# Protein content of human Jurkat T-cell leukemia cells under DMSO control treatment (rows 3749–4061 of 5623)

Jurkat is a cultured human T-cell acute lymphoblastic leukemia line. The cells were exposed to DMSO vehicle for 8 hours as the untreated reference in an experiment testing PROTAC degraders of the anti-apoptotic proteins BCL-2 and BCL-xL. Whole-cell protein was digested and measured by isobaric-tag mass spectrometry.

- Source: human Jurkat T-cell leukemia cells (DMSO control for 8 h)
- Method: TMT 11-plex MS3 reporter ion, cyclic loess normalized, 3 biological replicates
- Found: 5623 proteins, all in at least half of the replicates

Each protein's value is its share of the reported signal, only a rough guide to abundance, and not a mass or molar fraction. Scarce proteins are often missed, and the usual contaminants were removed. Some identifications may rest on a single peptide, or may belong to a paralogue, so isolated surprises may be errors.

- DSP | 9.3 ppm
- COG8 | 9.3 ppm
- STRN4 | 9.3 ppm
- FAM3C | 9.3 ppm
- SZRD1 | 9.3 ppm
- SKIC3 | 9.3 ppm
- HERC2 | 9.2 ppm
- CIAO3 | 9.2 ppm
- SCYL1 | 9.2 ppm
- RMI1 | 9.2 ppm
- ATPAF1 | 9.2 ppm
- CCNY | 9.2 ppm
- TBC1D24 | 9.2 ppm
- C1orf122 | 9.2 ppm
- ZFYVE16 | 9.2 ppm
- CIAO2B | 9.2 ppm
- LMNA | 9.2 ppm
- ABHD12 | 9.1 ppm
- PDIA5 | 9.1 ppm
- HARS2 | 9.1 ppm
- PRKCI | 9.1 ppm
- RAC2 | 9.1 ppm
- CISD3 | 9.1 ppm
- FBXW9 | 9 ppm
- SLC38A1 | 9 ppm
- BABAM2 | 9 ppm
- SLC39A14 | 9 ppm
- TRIM56 | 8.9 ppm
- SLC35E1 | 8.9 ppm
- STAM2 | 8.9 ppm
- POLR3E | 8.9 ppm
- SMARCAL1 | 8.9 ppm
- SGTB | 8.9 ppm
- PHF10 | 8.9 ppm
- TEX10 | 8.9 ppm
- ASCC2 | 8.9 ppm
- MRPL28 | 8.9 ppm
- CBR4 | 8.9 ppm
- BLOC1S5 | 8.9 ppm
- CHMP1B | 8.9 ppm
- ATE1 | 8.9 ppm
- WDR41 | 8.8 ppm
- VPS37B | 8.8 ppm
- FCHO1 | 8.8 ppm
- COASY | 8.8 ppm
- RALGAPA1 | 8.8 ppm
- ARIH2 | 8.8 ppm
- AMBRA1 | 8.8 ppm
- ASPSCR1 | 8.7 ppm
- FPGS | 8.7 ppm
- UBE2D4/UBE2D1 | 8.7 ppm
- HEBP1 | 8.7 ppm
- C5orf22 | 8.7 ppm
- UBE2L6 | 8.6 ppm
- QRSL1 | 8.6 ppm
- PPP1R2 | 8.6 ppm
- MARCHF5 | 8.6 ppm
- FSAF1 | 8.6 ppm
- SMG7 | 8.6 ppm
- RBM15B | 8.6 ppm
- BAZ2A | 8.6 ppm
- CCNB2 | 8.6 ppm
- TMEM237 | 8.6 ppm
- DNTTIP1 | 8.5 ppm
- E2F3 | 8.5 ppm
- CARS2 | 8.5 ppm
- INTS11 | 8.5 ppm
- KMT2A | 8.5 ppm
- AASS | 8.5 ppm
- PSMB10 | 8.5 ppm
- UPF2 | 8.5 ppm
- ZDHHC20 | 8.5 ppm
- Uncharacterized protein FLJ45252 (Q6ZSR9) | 8.5 ppm
- ZEB1 | 8.5 ppm
- CANT1 | 8.5 ppm
- NAA30 | 8.5 ppm
- SLAIN2 | 8.5 ppm
- USP3 | 8.5 ppm
- ACTR8 | 8.5 ppm
- PPIP5K2 | 8.4 ppm
- CUSTOS | 8.4 ppm
- USP19 | 8.4 ppm
- ARHGAP17 | 8.4 ppm
- MECP2 | 8.4 ppm
- MELK | 8.4 ppm
- SLC35F2 | 8.4 ppm
- MAP3K4 | 8.4 ppm
- RAD54L2 | 8.4 ppm
- GYPC | 8.3 ppm
- WIPI2 | 8.3 ppm
- TRADD | 8.3 ppm
- NEDD4L | 8.3 ppm
- BEND3 | 8.3 ppm
- PCYOX1 | 8.3 ppm
- BRIP1 | 8.3 ppm
- ATP6AP2 | 8.3 ppm
- DNAJC10 | 8.3 ppm
- PRKCD | 8.3 ppm
- CBX4 | 8.3 ppm
- ZNF280C | 8.3 ppm
- RNASEL | 8.2 ppm
- SYNRG | 8.2 ppm
- STX4 | 8.2 ppm
- EAPP | 8.2 ppm
- PRXL2B | 8.2 ppm
- ACAD8 | 8.2 ppm
- CKS1B | 8.2 ppm
- MPZL1 | 8.2 ppm
- PXMP2 | 8.2 ppm
- NUDT9 | 8.2 ppm
- RMDN3 | 8.1 ppm
- MT-ND5 | 8.1 ppm
- CEP57 | 8.1 ppm
- ZFPL1 | 8.1 ppm
- PIP4K2C | 8.1 ppm
- LYRM2 | 8.1 ppm
- DPY30 | 8.1 ppm
- CENPC | 8.1 ppm
- SFXN4 | 8.1 ppm
- RBIS | 8.1 ppm
- C11orf68 | 8.1 ppm
- TRAPPC2B/TRAPPC2 | 8 ppm
- MRPL50 | 8 ppm
- MSMO1 | 8 ppm
- BDH1 | 8 ppm
- RASSF5 | 8 ppm
- DTX3L | 8 ppm
- ARHGAP30 | 8 ppm
- MFF | 8 ppm
- UTP18 | 7.9 ppm
- STAG1 | 7.9 ppm
- TBC1D7 | 7.9 ppm
- MRPL21 | 7.9 ppm
- COG5 | 7.9 ppm
- GTF2H2C/GTF2H2 | 7.9 ppm
- CAPN7 | 7.9 ppm
- MAN1B1 | 7.9 ppm
- AP1G2 | 7.9 ppm
- RABGEF1 | 7.9 ppm
- PHKG2 | 7.9 ppm
- DGUOK | 7.9 ppm
- MTRES1 | 7.9 ppm
- PYCR3 | 7.9 ppm
- RRAGA/RRAGB | 7.9 ppm
- PIK3C2A | 7.8 ppm
- PDP1 | 7.8 ppm
- ATG5 | 7.8 ppm
- AVEN | 7.8 ppm
- RARS2 | 7.8 ppm
- SACS | 7.8 ppm
- NDUFA7 | 7.8 ppm
- TCEANC2 | 7.8 ppm
- MRPL41 | 7.8 ppm
- SEPTIN8 | 7.8 ppm
- ORC6 | 7.8 ppm
- ORC3 | 7.8 ppm
- RABGAP1L | 7.8 ppm
- ESCO2 | 7.7 ppm
- ALG9 | 7.7 ppm
- MSL3B/MSL3 | 7.7 ppm
- MRPS18A | 7.7 ppm
- CUEDC2 | 7.7 ppm
- SLMAP | 7.7 ppm
- RABEP1 | 7.7 ppm
- TUBGCP4 | 7.7 ppm
- RING1 | 7.7 ppm
- ZC3H8 | 7.7 ppm
- RASSF2 | 7.7 ppm
- HSPA13 | 7.7 ppm
- GIT2 | 7.7 ppm
- STIM2 | 7.7 ppm
- PIGT | 7.6 ppm
- RSBN1 | 7.6 ppm
- ABT1 | 7.6 ppm
- ARHGEF7 | 7.6 ppm
- KEAP1 | 7.6 ppm
- TRAPPC6B | 7.6 ppm
- GATD1 | 7.6 ppm
- EML2 | 7.6 ppm
- KIFBP | 7.6 ppm
- CTNNB1 | 7.6 ppm
- KCTD12 | 7.6 ppm
- SVIP | 7.6 ppm
- WBP4 | 7.5 ppm
- CXCR4 | 7.5 ppm
- FAM118B | 7.5 ppm
- MTA3 | 7.5 ppm
- ZC3H7A | 7.5 ppm
- MRTFB | 7.5 ppm
- BARD1 | 7.5 ppm
- DGKH/DGKD | 7.5 ppm
- TANGO6 | 7.5 ppm
- ANAPC10 | 7.5 ppm
- PPP3CB | 7.5 ppm
- WFS1 | 7.5 ppm
- KIAA2013 | 7.5 ppm
- AHCYL2 | 7.5 ppm
- GSE1 | 7.5 ppm
- MRPL53 | 7.5 ppm
- MED14 | 7.5 ppm
- RIPK1 | 7.5 ppm
- SLC25A20 | 7.5 ppm
- TMEM192 | 7.4 ppm
- GEMIN7 | 7.4 ppm
- UBAC2 | 7.4 ppm
- MED8 | 7.4 ppm
- PNMA2 | 7.4 ppm
- ATP11C | 7.4 ppm
- RSRC2 | 7.4 ppm
- CCDC59 | 7.4 ppm
- MINK1 | 7.4 ppm
- HAUS7 | 7.4 ppm
- CCDC97 | 7.4 ppm
- ERVK3-1 | 7.4 ppm
- HELZ | 7.4 ppm
- DHRS7B | 7.4 ppm
- EIF4ENIF1 | 7.4 ppm
- TDRD3 | 7.3 ppm
- TXN2 | 7.3 ppm
- ARHGEF18 | 7.3 ppm
- ARFIP2 | 7.3 ppm
- WASHC4 | 7.3 ppm
- TMEM160 | 7.3 ppm
- DDX59 | 7.3 ppm
- PDCD2L | 7.3 ppm
- ERCC4 | 7.3 ppm
- TATDN3 | 7.2 ppm
- NDUFAF3 | 7.2 ppm
- USP16 | 7.2 ppm
- FUCA1 | 7.2 ppm
- ARHGAP15 | 7.2 ppm
- KNOP1 | 7.2 ppm
- CBX2 | 7.2 ppm
- C17orf75 | 7.2 ppm
- DUSP3 | 7.2 ppm
- UNK | 7.2 ppm
- MAPKAPK3 | 7.2 ppm
- RANGRF | 7.2 ppm
- MED7 | 7.2 ppm
- DTL | 7.2 ppm
- SETDB1 | 7.1 ppm
- RBX1 | 7.1 ppm
- NSMCE2 | 7.1 ppm
- DIS3L2 | 7.1 ppm
- CEP41 | 7.1 ppm
- QPRT | 7.1 ppm
- SLC25A29 | 7.1 ppm
- LIME1 | 7.1 ppm
- MTERF3 | 7.1 ppm
- EPHA3/EPHA5 | 7.1 ppm
- PDCL | 7 ppm
- DENND10/DENND10P1 | 7 ppm
- PAFAH2 | 7 ppm
- CCDC88A | 7 ppm
- ATXN3 | 7 ppm
- ZNF330 | 7 ppm
- APLF | 7 ppm
- PLEKHF1 | 7 ppm
- NEPRO | 7 ppm
- ZMYND8 | 7 ppm
- FBXL12 | 7 ppm
- CDC7 | 7 ppm
- DOCK11 | 6.9 ppm
- MFN1 | 6.9 ppm
- PARG | 6.9 ppm
- ASAH1 | 6.9 ppm
- WRN | 6.9 ppm
- APOL2 | 6.9 ppm
- NINJ1 | 6.9 ppm
- ACBD3 | 6.9 ppm
- PUS3 | 6.9 ppm
- INPP5K | 6.9 ppm
- SSBP3/SSBP2/SSBP4 | 6.9 ppm
- CDCA3 | 6.8 ppm
- ZFYVE1 | 6.8 ppm
- STON2 | 6.8 ppm
- TGOLN2 | 6.8 ppm
- LRSAM1 | 6.8 ppm
- SCRN1 | 6.8 ppm
- CKAP2L | 6.7 ppm
- BECN1 | 6.7 ppm
- EMC2 | 6.7 ppm
- NCKIPSD | 6.7 ppm
- XPA | 6.7 ppm
- CBS | 6.7 ppm
- NDUFA3 | 6.7 ppm
- STX7 | 6.7 ppm
- PDK3 | 6.7 ppm
- PTDSS1 | 6.7 ppm
- OAS2 | 6.7 ppm
- CARNMT1 | 6.7 ppm
- SMG8 | 6.7 ppm
- VKORC1L1 | 6.7 ppm
- PIMREG | 6.6 ppm
- STK17B | 6.6 ppm
- XPO4 | 6.6 ppm
- ABHD17B | 6.6 ppm
- MED27 | 6.6 ppm
- ARID3A | 6.6 ppm
- MSL1 | 6.6 ppm
- COA7 | 6.6 ppm
- MAPK15 | 6.6 ppm
- ZMIZ1/ZMIZ2 | 6.6 ppm
- KIF1B/KIF1A | 6.6 ppm
- UBASH3A | 6.6 ppm
- BRCC3 | 6.6 ppm
- CASP8 | 6.6 ppm
- USE1 | 6.6 ppm
- ARMC10 | 6.5 ppm
- EGLN1 | 6.5 ppm
- SIPA1L1 | 6.5 ppm
- BOD1L1 | 6.5 ppm
- XPC | 6.5 ppm